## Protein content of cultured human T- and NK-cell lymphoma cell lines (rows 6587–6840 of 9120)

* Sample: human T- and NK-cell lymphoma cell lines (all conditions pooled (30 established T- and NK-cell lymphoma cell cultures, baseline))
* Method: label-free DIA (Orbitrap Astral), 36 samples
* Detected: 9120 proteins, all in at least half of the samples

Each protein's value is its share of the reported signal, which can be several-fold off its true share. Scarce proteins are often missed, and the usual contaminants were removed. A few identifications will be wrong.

gene_name	name	abundance (ppm)	detected_in
TBC1D10A	TBC1 domain family member 10A	6	36/36
FDX2	Ferredoxin-2, mitochondrial	6	36/36
GALNT3	Polypeptide N-acetylgalactosaminyltransferase 3	6	33/36
GORAB	RAB6-interacting golgin	6	36/36
C4A	Complement C4-A	6	36/36
TMEM70	Transmembrane protein 70, mitochondrial	6	36/36
FBXW2	F-box/WD repeat-containing protein 2	6	36/36
SLC39A10	Zinc transporter ZIP10	6	36/36
IFT172	Intraflagellar transport protein 172 homolog	6	35/36
ITGA3	Integrin alpha-3	6	32/36
WDR37	WD repeat-containing protein 37	6	36/36
CABLES2	CDK5 and ABL1 enzyme substrate 2	6	36/36
MTUS1	Microtubule-associated tumor suppressor 1	6	28/36
NAA80	N-alpha-acetyltransferase 80	6	36/36
RFFL	E3 ubiquitin-protein ligase rififylin	6	36/36
NR2F6	Nuclear receptor subfamily 2 group F member 6	6	31/36
DENND6A	Protein DENND6A	6	36/36
MFHAS1	Malignant fibrous histiocytoma-amplified sequence 1	6	34/36
TFEB	Transcription factor EB	6	35/36
CMIP	C-Maf-inducing protein	6	36/36
GID4	Glucose-induced degradation protein 4 homolog	5.9	36/36
LEMD3	Inner nuclear membrane protein Man1	5.9	36/36
PRR14L	Protein PRR14L	5.9	36/36
SHQ1	Protein SHQ1 homolog	5.9	36/36
SUMF1	Formylglycine-generating enzyme	5.9	36/36
PPP2R3C	Serine/threonine-protein phosphatase 2A regulatory subunit B'' subunit gamma	5.9	36/36
FBXL15	F-box/LRR-repeat protein 15	5.9	35/36
PABIR2	PABIR family member 2	5.9	36/36
PLCB2	1-phosphatidylinositol 4,5-bisphosphate phosphodiesterase beta-2	5.9	35/36
RAB3A	Ras-related protein Rab-3A	5.9	36/36
TTC13	Tetratricopeptide repeat protein 13	5.9	36/36
ZBTB1	Zinc finger and BTB domain-containing protein 1	5.9	36/36
MED31	Mediator of RNA polymerase II transcription subunit 31	5.9	36/36
ZSWIM8	Zinc finger SWIM domain-containing protein 8	5.9	36/36
RTL8C	Retrotransposon Gag-like protein 8C	5.9	25/36
IGF2BP2	Insulin-like growth factor 2 mRNA-binding protein 2	5.9	27/36
FCHSD1	F-BAR and double SH3 domains protein 1	5.9	30/36
TNFAIP2	Tumor necrosis factor alpha-induced protein 2	5.9	36/36
TMOD2	Tropomodulin-2	5.9	32/36
WDR5B	WD repeat-containing protein 5B	5.9	36/36
CCHCR1	Coiled-coil alpha-helical rod protein 1	5.9	36/36
CDCA4	Cell division cycle-associated protein 4	5.9	36/36
STK33	Serine/threonine-protein kinase 33	5.9	35/36
SREBF2	Sterol regulatory element-binding protein 2	5.9	36/36
KLF13	Krueppel-like factor 13	5.8	36/36
CENPX	Centromere protein X	5.8	36/36
PHIP	PH-interacting protein	5.8	36/36
HSH2D	Hematopoietic SH2 domain-containing protein	5.8	30/36
OSBPL6	Oxysterol-binding protein-related protein 6	5.8	30/36
FHIP1B	FHF complex subunit HOOK-interacting protein 1B	5.8	36/36
SLC19A2	Thiamine transporter 1	5.8	34/36
FXYD5	FXYD domain-containing ion transport regulator 5	5.8	35/36
CNST	Consortin	5.8	36/36
FAM168A	Protein FAM168A	5.8	36/36
PRXL2C	Peroxiredoxin-like 2C	5.8	31/36
CCDC18	Coiled-coil domain-containing protein 18	5.8	36/36
ZNG1B	Zinc-regulated GTPase metalloprotein activator 1B	5.8	36/36
CINP	Cyclin-dependent kinase 2-interacting protein	5.8	36/36
PHYH	Phytanoyl-CoA dioxygenase, peroxisomal	5.8	36/36
PPP1R12B	Protein phosphatase 1 regulatory subunit 12B	5.8	36/36
PEX10	Peroxisome biogenesis factor 10	5.8	36/36
ARMC5	Armadillo repeat-containing protein 5	5.8	36/36
MYO10	Unconventional myosin-X	5.8	36/36
CD6	T-cell differentiation antigen CD6	5.8	20/36
ABAT	4-aminobutyrate aminotransferase, mitochondrial	5.8	30/36
SUN2	SUN domain-containing protein 2	5.8	36/36
IMPACT	Protein IMPACT	5.8	26/36
XRCC2	DNA repair protein XRCC2	5.8	36/36
NDUFAF6	NADH dehydrogenase (ubiquinone) complex I, assembly factor 6	5.8	36/36
TAF1C	TATA box-binding protein-associated factor RNA polymerase I subunit C	5.8	36/36
SNX14	Sorting nexin-14	5.8	36/36
TDG	G/T mismatch-specific thymine DNA glycosylase	5.8	36/36
DNAJB4	DnaJ homolog subfamily B member 4	5.8	36/36
CCDC77	Coiled-coil domain-containing protein 77	5.8	36/36
KIAA0930	Uncharacterized protein KIAA0930	5.8	36/36
SPTBN2	Spectrin beta chain, non-erythrocytic 2	5.8	30/36
CTNNAL1	Alpha-catulin	5.8	35/36
LGALSL	Galectin-related protein	5.8	33/36
REXO1	RNA exonuclease 1 homolog	5.7	36/36
UMAD1	UBAP1-MVB12-associated (UMA)-domain containing protein 1	5.7	35/36
CD3E	T-cell surface glycoprotein CD3 epsilon chain	5.7	22/36
DNAH12	Dynein axonemal heavy chain 12	5.7	22/36
GABARAP	Gamma-aminobutyric acid receptor-associated protein	5.7	36/36
RASGRP3	Ras guanyl-releasing protein 3	5.7	35/36
AKR1C1	Aldo-keto reductase family 1 member C1	5.7	31/36
ZC3H12D	Probable ribonuclease ZC3H12D	5.7	29/36
EMB	Embigin	5.7	33/36
STEAP3	Metalloreductase STEAP3	5.7	26/36
SLFN12	Ribonuclease SLFN12	5.7	35/36
NFRKB	Nuclear factor related to kappa-B-binding protein	5.7	36/36
TRAF5	TNF receptor-associated factor 5	5.7	32/36
ZNF561	Zinc finger protein 561	5.7	36/36
APBA1	Amyloid-beta A4 precursor protein-binding family A member 1	5.7	32/36
B3GNT2	N-acetyllactosaminide beta-1,3-N-acetylglucosaminyltransferase 2	5.7	36/36
RTEL1	Regulator of telomere elongation helicase 1	5.7	36/36
PPP2R3B	Serine/threonine-protein phosphatase 2A regulatory subunit B'' subunit beta	5.7	36/36
IFIT2	Interferon-induced protein with tetratricopeptide repeats 2	5.7	27/36
SGPP1	Sphingosine-1-phosphate phosphatase 1	5.7	35/36
PLXNB2	Plexin-B2	5.7	32/36
CBX6	Chromobox protein homolog 6	5.7	36/36
AMMECR1L	AMMECR1-like protein	5.7	36/36
NAT9	Alpha/beta-tubulin-N-acetyltransferase 9	5.7	36/36
TMEM106C	Transmembrane protein 106C	5.7	31/36
LY6E	Lymphocyte antigen 6E	5.7	31/36
DERL1	Derlin-1	5.6	36/36
ZER1	Protein zer-1 homolog	5.6	36/36
NUDT12	NAD-capped RNA hydrolase NUDT12	5.6	36/36
STRADA	STE20-related kinase adapter protein alpha	5.6	36/36
EFR3A	Protein EFR3 homolog A	5.6	35/36
ANKRD13D	Ankyrin repeat domain-containing protein 13D	5.6	36/36
INO80C	INO80 complex subunit C	5.6	36/36
TBC1D4	TBC1 domain family member 4	5.6	35/36
CDK19	Cyclin-dependent kinase 19	5.6	35/36
NDUFB3	NADH dehydrogenase [ubiquinone] 1 beta subcomplex subunit 3	5.6	36/36
TRMT2B	tRNA (uracil-5-)-methyltransferase homolog B	5.6	36/36
TTC39B	Tetratricopeptide repeat protein 39B	5.6	35/36
COX7C	Cytochrome c oxidase subunit 7C, mitochondrial	5.6	34/36
TPRN	Taperin	5.6	36/36
ABCA3	Phospholipid-transporting ATPase ABCA3	5.6	31/36
ABCB7	Iron-sulfur clusters transporter ABCB7, mitochondrial	5.6	36/36
RNF167	E3 ubiquitin-protein ligase RNF167	5.6	36/36
BRIP1	Fanconi anemia group J protein	5.6	36/36
AGTRAP	Type-1 angiotensin II receptor-associated protein	5.6	26/36
GPBP1L1	Vasculin-like protein 1	5.6	36/36
FEM1C	Protein fem-1 homolog C	5.6	36/36
MEX3D	RNA-binding protein MEX3D	5.6	36/36
FAM118A	Protein FAM118A	5.6	36/36
HDAC10	Polyamine deacetylase HDAC10	5.6	36/36
ZFYVE27	Protrudin	5.6	36/36
DALRD3	DALR anticodon-binding domain-containing protein 3	5.6	36/36
FANCA	Fanconi anemia group A protein	5.6	36/36
C1GALT1C1	C1GALT1-specific chaperone 1	5.5	36/36
TMEM259	Membralin	5.5	35/36
TMEM50B	Transmembrane protein 50B	5.5	36/36
VEZF1	Vascular endothelial zinc finger 1	5.5	36/36
ARL15	ADP-ribosylation factor-like protein 15	5.5	36/36
TRIM59	Tripartite motif-containing protein 59	5.5	35/36
ATP9B	Probable phospholipid-transporting ATPase IIB	5.5	36/36
AIG1	Androgen-induced gene 1 protein	5.5	30/36
RBM41	RNA-binding protein 41	5.5	32/36
GOLGA1	Golgin subfamily A member 1	5.5	36/36
VAMP4	Vesicle-associated membrane protein 4	5.5	36/36
PHF21A	PHD finger protein 21A	5.5	36/36
KCNN4	Intermediate conductance calcium-activated potassium channel protein 4	5.5	28/36
MARCHF7	E3 ubiquitin-protein ligase MARCHF7	5.5	36/36
HLA-DQA1	HLA class II histocompatibility antigen, DQ alpha 1 chain	5.5	22/36
MAPK6	Mitogen-activated protein kinase 6	5.5	36/36
DNAJC24	DnaJ homolog subfamily C member 24	5.5	36/36
NEMP1	Nuclear envelope integral membrane protein 1	5.5	35/36
PRMT6	Protein arginine N-methyltransferase 6	5.5	33/36
TAF9B	Transcription initiation factor TFIID subunit 9B	5.5	35/36
DHRS13	Dehydrogenase/reductase SDR family member 13	5.5	36/36
STX3	Syntaxin-3	5.5	35/36
JUN	Transcription factor Jun	5.5	34/36
MAP2K5	Dual specificity mitogen-activated protein kinase kinase 5	5.5	35/36
E2F6	Transcription factor E2F6	5.5	36/36
OSBPL5	Oxysterol-binding protein-related protein 5	5.5	36/36
MSANTD2	Myb/SANT-like DNA-binding domain-containing protein 2	5.5	36/36
MTRFR	Mitochondrial translation release factor in rescue	5.5	36/36
CRY1	Cryptochrome-1	5.5	36/36
FAM193A	Protein FAM193A	5.5	36/36
CARD10	Caspase recruitment domain-containing protein 10	5.4	36/36
SLF1	SMC5-SMC6 complex localization factor protein 1	5.4	36/36
DOCK5	Dedicator of cytokinesis protein 5	5.4	31/36
TMUB2	Transmembrane and ubiquitin-like domain-containing protein 2	5.4	36/36
PRDM10	PR domain zinc finger protein 10	5.4	36/36
TOB2	Protein Tob2	5.4	35/36
NFXL1	NF-X1-type zinc finger protein NFXL1	5.4	36/36
SLC44A1	Choline transporter-like protein 1	5.4	35/36
VAMP5	Vesicle-associated membrane protein 5	5.4	35/36
ELF2	ETS-related transcription factor Elf-2	5.4	36/36
PHLDB3	Pleckstrin homology-like domain family B member 3	5.4	33/36
PIM1	Serine/threonine-protein kinase pim-1	5.4	34/36
FAM83G	Protein FAM83G	5.4	30/36
RUNX2	Runt-related transcription factor 2	5.4	35/36
TMEM41A	Transmembrane protein 41A	5.4	35/36
TECPR2	Tectonin beta-propeller repeat-containing protein 2	5.4	36/36
DVL3	Segment polarity protein dishevelled homolog DVL-3	5.4	36/36
CARMIL1	F-actin-uncapping protein LRRC16A	5.4	30/36
RSF1	Remodeling and spacing factor 1	5.4	36/36
TTC21B	Tetratricopeptide repeat protein 21B	5.4	36/36
USP9Y	Ubiquitin carboxyl-terminal hydrolase 9Y	5.4	23/36
SYNM	Synemin	5.4	27/36
ITPKC	Inositol-trisphosphate 3-kinase C	5.3	36/36
AFG1L	AFG1-like ATPase	5.3	36/36
YIPF6	Protein YIPF6	5.3	36/36
PEDS1	Plasmanylethanolamine desaturase 1	5.3	36/36
TTC31	Tetratricopeptide repeat protein 31	5.3	36/36
KIAA0319L	Dyslexia-associated protein KIAA0319-like protein	5.3	36/36
MBLAC2	Acyl-coenzyme A thioesterase MBLAC2	5.3	36/36
HPS4	BLOC-3 complex member HPS4	5.3	36/36
KIF5C	Kinesin heavy chain isoform 5C	5.3	22/36
ZNF281	Zinc finger protein 281	5.3	36/36
SNAPC1	snRNA-activating protein complex subunit 1	5.3	36/36
MUC19	Mucin-19	5.3	31/36
FAM241A	Uncharacterized protein FAM241A	5.3	33/36
SYVN1	E3 ubiquitin-protein ligase synoviolin	5.3	36/36
PPP1R3D	Protein phosphatase 1 regulatory subunit 3D	5.3	36/36
UBN1	Ubinuclein-1	5.3	36/36
INO80	Chromatin-remodeling ATPase INO80	5.3	36/36
PNKD	Probable thioesterase PNKD	5.3	35/36
HMCN1	Hemicentin-1	5.3	34/36
AGA	N(4)-(beta-N-acetylglucosaminyl)-L-asparaginase	5.3	34/36
CASTOR2	Cytosolic arginine sensor for mTORC1 subunit 2	5.3	36/36
SLC39A11	Zinc transporter ZIP11	5.3	36/36
ZNF462	Zinc finger protein 462	5.3	25/36
CDPF1	Cysteine-rich DPF motif domain-containing protein 1	5.3	36/36
CEP192	Centrosomal protein of 192 kDa	5.3	36/36
FBXO9	F-box only protein 9	5.3	36/36
PLA2G4A	Cytosolic phospholipase A2	5.3	22/36
USP42	Ubiquitin carboxyl-terminal hydrolase 42	5.3	36/36
ATF3	Cyclic AMP-dependent transcription factor ATF-3	5.3	35/36
SESN2	Sestrin-2	5.3	36/36
IFT122	Intraflagellar transport protein 122 homolog	5.3	36/36
TXNDC16	Thioredoxin domain-containing protein 16	5.2	36/36
ACVR1B	Activin receptor type-1B	5.2	24/36
ITPR1	Inositol 1,4,5-trisphosphate-gated calcium channel ITPR1	5.2	36/36
NSD1	Histone-lysine N-methyltransferase, H3 lysine-36 specific	5.2	36/36
RNF141	RING finger protein 141	5.2	35/36
TRIM47	E3 ubiquitin-protein ligase TRIM47	5.2	22/36
CEMIP	Cell migration-inducing and hyaluronan-binding protein	5.2	26/36
TMEM87B	Transmembrane protein 87B	5.2	36/36
MTCH2	Mitochondrial carrier homolog 2	5.2	36/36
NFYA	Nuclear transcription factor Y subunit alpha	5.2	36/36
KDM2B	Lysine-specific demethylase 2B	5.2	36/36
SNX20	Sorting nexin-20	5.2	26/36
IKZF5	Zinc finger protein Pegasus	5.2	36/36
LBH	Protein LBH	5.2	25/36
STK11	Serine/threonine-protein kinase STK11	5.2	36/36
RHPN2	Rhophilin-2	5.2	26/36
TMEM222	Transmembrane protein 222	5.2	36/36
S1PR4	Sphingosine 1-phosphate receptor 4	5.2	33/36
TPRG1L	Tumor protein p63-regulated gene 1-like protein	5.2	36/36
KIFC3	Kinesin-like protein KIFC3	5.2	32/36
CAMLG	Guided entry of tail-anchored proteins factor CAMLG	5.2	36/36
GGACT	Gamma-glutamylaminecyclotransferase	5.2	30/36
FBXW4	F-box/WD repeat-containing protein 4	5.2	36/36
SIGIRR	Single Ig IL-1-related receptor	5.2	26/36
S100PBP	S100P-binding protein	5.2	36/36
ANO6	Anoctamin-6	5.2	36/36
N4BP2L2	NEDD4-binding protein 2-like 2	5.2	36/36
SUFU	Suppressor of fused homolog	5.2	36/36
MFN2	Mitofusin-2	5.2	36/36
AFF1	AF4/FMR2 family member 1	5.2	36/36
C6orf89	Bombesin receptor-activated protein C6orf89	5.2	35/36
ACP6	Lysophosphatidic acid phosphatase type 6	5.2	29/36
RMDN3	Regulator of microtubule dynamics protein 3	5.1	36/36
HEXIM2	Protein HEXIM2	5.1	36/36
FANCG	Fanconi anemia group G protein	5.1	36/36
SBF2	Myotubularin-related protein 13	5.1	36/36
C9orf72	Guanine nucleotide exchange factor C9orf72	5.1	36/36
MAGI1	Membrane-associated guanylate kinase, WW and PDZ domain-containing protein 1	5.1	32/36
CEP128	Centrosomal protein of 128 kDa	5.1	35/36
SPICE1	Spindle and centriole-associated protein 1	5.1	36/36